# Homo sapiens RSL1D1, Ribosomal L1 domain-containing protein 1 [O76021] (entries 1 to 243 of 1219)

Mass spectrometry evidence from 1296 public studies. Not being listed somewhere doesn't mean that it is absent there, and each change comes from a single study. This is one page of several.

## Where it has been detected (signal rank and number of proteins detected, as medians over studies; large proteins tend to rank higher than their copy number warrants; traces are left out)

293T cells (Homo sapiens with Severe acute respiratory syndrome coronavirus 2): #96 of 7600 (1 study)
OV231 cells: #95 of 7200 (1 study)
PSN1 cells: #110 of 8900 (1 study)
Flp-In T-REx 293 cells: #110 of 8300 (1 study)
H1688 cells: #59 of 2200 (1 study)
CHP-212 cells: #56 of 1900 (1 study)
KYSE-270 cells: #120 of 8300 (1 study)
PEO1 cells: #130 of 6300 (1 study)
SNU-C5 cells (Homo sapiens with Escherichia coli): #170 of 9100 (1 study)
N/TERT-1 keratinocytes: #160 of 6900 (1 study)
SU.86.86 cells: #180 of 7900 (1 study)
A549 cells (Homo sapiens with Human adenovirus C serotype 5): #150 of 5600 (1 study)
1BR3-hTERT cells: #180 of 7400 (1 study)
RD cells (Homo sapiens with Enterovirus A71): #110 of 2600 (1 study)
RCC4 cells: #180 of 6300 (1 study)
1321N1 cells: #230 of 11000 (1 study)
KM12 cells: #170 of 5500 (2 studies, 110 to 230)
SNU-C5 cells: #210 of 8000 (1 study)
HD-MB03 cells: #170 of 4300 (2 studies, 140 to 200)
prostate tumor orthograft (Homo sapiens with Mus musculus): #140 of 3000 (1 study)
NCI-H929 cells: #240 of 8500 (1 study)
SK-MEL-28 cells: #230 of 7000 (2 studies, 160 to 300)
JJN-3 cells: #260 of 8400 (1 study)
Huh7 cells (Homo sapiens with MERS coronavirus): #230 of 6900 (1 study)
LS180 cells: #300 of 11000 (1 study)
Huh7 cells (Homo sapiens with Severe acute respiratory syndrome coronavirus 2): #220 of 5900 (2 studies, 120 to 320)
293T cells: #210 of 5400 (2 studies, 95 to 330)
Calu-3 cells: #250 of 7400 (2 studies, 110 to 400)
RD cells: #260 of 7700 (2 studies, 120 to 400)
QBI-293 cells: #250 of 7000 (1 study)
BPH1 cells: #120 of 1600 (1 study)
SEM cells: #280 of 8100 (1 study)
NALM-6 cells: #280 of 8100 (1 study)
MDA-MB-435 cells: #140 of 2000 (1 study)
KMS-34 cells: #220 of 4700 (1 study)
SK-MEL-2 cells: #260 of 6600 (1 study)
RKO cells: #230 of 5200 (9 studies, middle half 150 to 500)
OV81.2 cells: #270 of 7200 (1 study)
pancreatic cancer cells: #260 of 6300 (3 studies, 210 to 1100)
SW1990 cells: #290 of 7000 (1 study)
RH36 cells: #220 of 4300 (1 study)
cultured breast cell line: #290 of 6900 (1 study)
SK-N-BE(2) cells (Homo sapiens with Human alphaherpesvirus 3): #260 of 5600 (1 study)
MEL202 R625G-DEG cells: #320 of 7900 (1 study)
cultured cancer cells: #330 of 8300 (1 study)
OMM2.3 cells: #210 of 3300 (1 study)
embryonic stem cells: #310 of 7100 (6 studies, 95 to 580)
prostate cancer cells: #310 of 7100 (3 studies, 210 to 600)
BE(2)-C cells: #270 of 5400 (2 studies, 250 to 300)
trophectoderm-like cells: #350 of 8600 (1 study)
D283 Med cells: #370 of 9600 (1 study)
MD55A3 cells: #330 of 7700 (1 study)
gastric cancer cell lines: #330 of 7500 (1 study)
proximal tubular epithelial cells: #310 of 6400 (1 study)
MelJuSo cells: #270 of 5000 (2 studies, 270 to 280)
Flp-In 293 cells: #350 of 7700 (1 study)
iPSC-derived cardiac cells: #330 of 6800 (1 study)
HAP1 cells: #350 of 7000 (12 studies, middle half 300 to 490)
SW480 and SW620 cells: #260 of 3700 (1 study)
low-grade serous ovarian carcinoma cell lines: #310 of 5500 (1 study)
HEL92.1.7 cells: #330 of 5800 (1 study)
imBMEP-A cells: #260 of 3500 (1 study)
KG-1 cells: #340 of 6000 (1 study)
T-ALL cells: #300 of 4800 (2 studies)
fibroblasts (Homo sapiens with Human betaherpesvirus 5): #360 of 6900 (1 study)
TT cells: #400 of 8100 (1 study)
PLB-985 cells: #340 of 5900 (1 study)
SW480 cells: #350 of 6500 (9 studies, middle half 250 to 530)
U1 cells (Homo sapiens with Human immunodeficiency virus 1): #360 of 6400 (1 study)
SD-1 cells: #340 of 5700 (1 study)
T2 cells: #320 of 4700 (1 study)
TIG-3 cells: #380 of 6700 (1 study)
colon cancer cells: #370 of 6100 (1 study)
induced pluripotent stem cells: #400 of 7200 (19 studies, middle half 350 to 630)
A549 cells (Homo sapiens with Simian adenovirus Y25 with Severe acute respiratory syndrome coronavirus 2): #380 of 6400 (1 study)
MEG-01 cells: #410 of 7300 (2 studies, 390 to 430)
KM12L4a cells: #360 of 5600 (1 study)
Panc 10.05 cells: #350 of 5500 (1 study)
Ewing sarcoma xenograft tumors (Homo sapiens with Mus musculus): #360 of 5600 (1 study)
LNCaP-abl cells: #210 of 1900 (1 study)
LUHMES cells: #340 of 4700 (2 studies, 310 to 360)
KM12SM cells: #400 of 6700 (1 study)
HEK293 cells: #360 of 5500 (52 studies, middle half 270 to 610)
HCT116 cells: #360 of 5400 (32 studies, middle half 250 to 430)
A673 cells: #380 of 5900 (2 studies, 240 to 520)
OCI-AML2 cells: #360 of 5200 (2 studies, 230 to 490)
A549 cells (Homo sapiens with Influenza A virus): #420 of 7100 (4 studies, 150 to 570)
H441 cells: #440 of 7600 (3 studies, 400 to 450)
tumor: #400 of 6200 (1 study)
T-REx-293 cells: #430 of 7100 (2 studies, 350 to 510)
KM12C cells: #420 of 6800 (1 study)
iPSC-derived cardioids: #350 of 4600 (1 study)
ovarian clear cell carcinoma cells: #400 of 6100 (1 study)
JeKo-1 cells: #380 of 5500 (1 study)
tumor pericytes: #390 of 5600 (1 study)
SK-MEL-239 cells: #360 of 4700 (1 study)
A375R cells: #390 of 5600 (1 study)
HLE-B3 cells: #360 of 4600 (1 study)
PC-3 and PC-3M cells: #270 of 2600 (1 study)
SCC13 cells: #350 of 4400 (1 study)
SK-N-BE(2) cells: #430 of 6600 (2 studies, 210 to 640)
SIG-M5 cells: #410 of 5800 (1 study)
SF188 cells: #280 of 2800 (1 study)
CuFi-5 cells: #320 of 3700 (1 study)
HepG2 cells: #410 of 5800 (21 studies, middle half 250 to 540)
embryoid bodies: #460 of 7200 (1 study)
HepAD38 cells: #360 of 4400 (1 study)
SK-MEL-147 cells: #490 of 8000 (1 study)
telencephalic organoids: #430 of 5900 (1 study)
HT-29 cells: #470 of 7100 (6 studies, 52 to 620)
HEK293T cells (Homo sapiens with Severe acute respiratory syndrome coronavirus 2): #410 of 5200 (1 study)
A549 cells: #440 of 6200 (29 studies, middle half 330 to 620)
Caco-2 cells (Homo sapiens with Severe acute respiratory syndrome coronavirus 2): #400 of 5100 (4 studies, 240 to 840)
OCI-AML5 cells: #430 of 5900 (1 study)
SUM159PT cells: #420 of 5600 (6 studies, 280 to 650)
Hep3B2.1-7 cells: #460 of 6600 (1 study)
NCI-H2030 cells: #430 of 5600 (2 studies, 320 to 530)
BLM cells: #500 of 7700 (1 study)
MM6 cells: #440 of 5900 (1 study)
SK-N-SH cells: #330 of 3300 (1 study)
AMO-1 cells: #360 of 3900 (2 studies, 210 to 510)
MFM223 and MDA-MB-231 cells: #480 of 6900 (1 study)
A375 cells: #440 of 5800 (15 studies, middle half 300 to 480)
SKM-1 cells: #450 of 6000 (1 study)
luminal progenitor cells: #440 of 5800 (1 study)
pluripotent stem cells: #440 of 5600 (1 study)
MDA-MB-231-LM2 cells: #440 of 5600 (1 study)
SK-N-SH cells (Homo sapiens with Japanese encephalitis virus): #330 of 3200 (1 study)
SKOV3-IP1 cells: #460 of 6300 (1 study)
KG-1a cells: #450 of 6000 (1 study)
BxPC-3 cells: #340 of 3300 (3 studies, 340 to 850)
UT-7 cells: #450 of 5900 (1 study)
OKF6/TERT1 cells: #380 of 4100 (1 study)
SNU-423 cells: #480 of 6600 (1 study)
MCF7 and T47D cells: #510 of 7400 (1 study)
MIA PaCa-2 cells: #430 of 5200 (12 studies, middle half 320 to 570)
A549-hACE2 cells (Homo sapiens with Severe acute respiratory syndrome coronavirus 2): #490 of 6700 (1 study)
LM3 cells: #440 of 5300 (1 study)
MCF7-TR cells: #210 of 1300 (1 study)
VL-17A cells: #470 of 6100 (1 study)
ML-2 cells: #460 of 5800 (1 study)
U937 cells: #440 of 5400 (6 studies, 240 to 840)
SK-N-SH cells (Homo sapiens with Severe acute respiratory syndrome coronavirus 2): #420 of 4600 (1 study)
Calu-3 cells (Homo sapiens with Severe acute respiratory syndrome coronavirus 2): #530 of 7400 (4 studies, 180 to 790)
pericytes: #500 of 6500 (1 study)
H9 embryonic stem cells: #420 of 4600 (1 study)
valve interstitial cells: #540 of 7600 (1 study)
cancer cell lines: #510 of 6900 (2 studies, 440 to 590)
HMy2.C1R cells: #540 of 7700 (1 study)
H1299 cells: #480 of 5900 (2 studies, 410 to 540)
skin tumor: #500 of 6500 (1 study)
LPS141 cells: #510 of 6600 (1 study)
brain endothelial cells: #570 of 8500 (1 study)
fibroblasts (Homo sapiens with human cytomegalovirus): #510 of 6600 (1 study)
RC-K8 cells: #550 of 7800 (1 study)
HEK293T cells: #440 of 4900 (49 studies, middle half 280 to 620)
K562 cells: #480 of 5900 (23 studies, middle half 340 to 690)
RS4;11 cells: #480 of 5800 (1 study)
SW620 cells: #450 of 5000 (6 studies, 230 to 530)
HaCaT cells (Homo sapiens with Human alphaherpesvirus 1): #480 of 5800 (1 study)
HT-1080 cells: #450 of 5000 (5 studies, 200 to 610)
kidney endothelial cells: #590 of 8500 (1 study)
SK-N-SH cells (Homo sapiens with West Nile virus): #360 of 3200 (1 study)
LS174T cells: #440 of 4700 (2 studies, 270 to 610)
EOL-1 cells: #490 of 5900 (1 study)
GSC456 glioblastoma stem cells: #540 of 7000 (1 study)
LP-1 cells: #590 of 8100 (1 study)
colon organoids: #560 of 7500 (1 study)
HFFF-TERT fibroblasts (Homo sapiens with Human betaherpesvirus 5): #550 of 7000 (2 studies, 450 to 650)
lung endothelial cells: #610 of 8500 (1 study)
C3A cells: #390 of 3400 (1 study)
HFFF-TERT fibroblasts: #550 of 6900 (2 studies, 510 to 600)
22Rv1 cells: #480 of 5100 (9 studies, middle half 380 to 980)
NCI-H23 cells: #500 of 5400 (2 studies, 370 to 620)
H460 cells: #470 of 4800 (2 studies, 360 to 570)
BJ-5ta cells: #540 of 6400 (1 study)
urothelial cells: #590 of 7500 (1 study)
iPS cells: #400 of 3400 (5 studies, 300 to 710)
AGS cells: #500 of 5300 (3 studies, 420 to 510)
iPSC-derived midbrain progenitor cells: #560 of 6700 (1 study)
NCH82 cells: #350 of 2600 (1 study)
C-28/I2 cells: #430 of 3800 (1 study)
bronchial epithelial cells: #430 of 3700 (3 studies, 420 to 1900)
cervical squamous cell carcinoma cells: #560 of 6300 (1 study)
AML blasts: #530 of 5800 (2 studies, 410 to 660)
liver sinusoidal endothelial cells: #580 of 6800 (1 study)
CD4+ T cells: #510 of 5200 (4 studies, 160 to 770)
HFFF-TERT fibroblasts (Homo sapiens with Vaccinia virus): #590 of 6900 (2 studies, 560 to 610)
HSMM-C3 cells: #460 of 4100 (1 study)
U-87 MG cells: #510 of 5200 (4 studies, 8 to 550)
451Lu cells: #450 of 4000 (1 study)
U2OS cells: #490 of 4800 (20 studies, middle half 360 to 660)
MV4-11 cells: #570 of 6300 (6 studies, 240 to 880)
peripheral blood AML blasts: #530 of 5500 (1 study)
A549-hACE2 cells: #580 of 6700 (1 study)
A2780 cells: #610 of 7300 (3 studies, 330 to 670)
A549 cells (Homo sapiens with Severe acute respiratory syndrome coronavirus 2): #460 of 4100 (4 studies, 180 to 640)
HPNE cells: #500 of 4900 (1 study)
urothelial cells (Homo sapiens with BK polyomavirus): #620 of 7500 (1 study)
CD34+ hematopoietic stem/progenitor cells: #600 of 7000 (1 study)
mammary xenograft tumor (Homo sapiens with Mus musculus): #650 of 8100 (1 study)
HMC3 cells: #650 of 8100 (2 studies, 480 to 820)
ME-1 cells: #550 of 5800 (1 study)
PL-21 cells: #550 of 5700 (1 study)
MDA-MB-468 cells: #540 of 5600 (5 studies, 470 to 980)
NCI-H1975 cells: #540 of 5500 (2 studies, 480 to 590)
KBM-7 cells: #630 of 7500 (1 study)
HBEC3-KT cells: #500 of 4600 (1 study)
OCI-AML3 cells: #480 of 4300 (3 studies, 230 to 480)
kidney tubular epithelial cells: #700 of 9200 (1 study)
PC-3 cells: #580 of 6400 (9 studies, middle half 550 to 900)
HL-60 cells: #490 of 4600 (6 studies, 420 to 660)
ERα-CALUX cells: #500 of 4700 (1 study)
DLD-1 cells: #450 of 3800 (9 studies, middle half 350 to 490)
SiHa cells (Homo sapiens with Human papillomavirus type 16): #460 of 3900 (1 study)
OVCAR-3 cells: #630 of 7300 (3 studies, 200 to 910)
Expi293F cells: #430 of 3400 (1 study)
DU145 cells: #580 of 6200 (2 studies, 520 to 650)
RPMI-8226 cells: #520 of 4900 (3 studies, 180 to 1100)
GP2d cells: #580 of 6200 (1 study)
neural progenitor cells: #560 of 5700 (5 studies, 330 to 1100)
JHOC-5 cells: #620 of 6900 (2 studies, 360 to 880)
Huh7 cells: #620 of 6900 (13 studies, middle half 490 to 720)
ARPE-19 cells: #610 of 6600 (2 studies, 600 to 610)
Mono-Mac-6 cells: #580 of 6000 (1 study)
iPSC-derived neural cells: #680 of 8300 (1 study)
LNCaP AI cells: #620 of 6700 (1 study)
CD4+CCR6+ T cells: #540 of 5000 (1 study)
pericytes (Homo sapiens with Severe acute respiratory syndrome coronavirus 2): #610 of 6500 (1 study)
H226 cells: #430 of 3100 (1 study)
RMG-1 cells: #390 of 2500 (1 study)
ovarian carcinoma: #510 of 4400 (1 study)
hepatic stellate cells: #620 of 6400 (1 study)
HEK293 Flp-In cells: #710 of 8400 (1 study)
KCNR cells: #720 of 8700 (1 study)
hematopoietic stem cells: #460 of 3500 (1 study)
hESC-derived organoids: #660 of 7200 (1 study)
NB1 cells: #710 of 8300 (2 studies, 630 to 790)
MRC-5 cells (Homo sapiens with Simian adenovirus Y25 with Severe acute respiratory syndrome coronavirus 2): #600 of 5900 (1 study)
peripheral blood leukemia cells: #590 of 5600 (3 studies, 500 to 700)
iPSC-derived cardiomyocyte differentiation culture: #520 of 4400 (1 study)
H1792 cells: #420 of 2900 (1 study)
iPSC-derived neurons: #650 of 6800 (6 studies, 340 to 1900)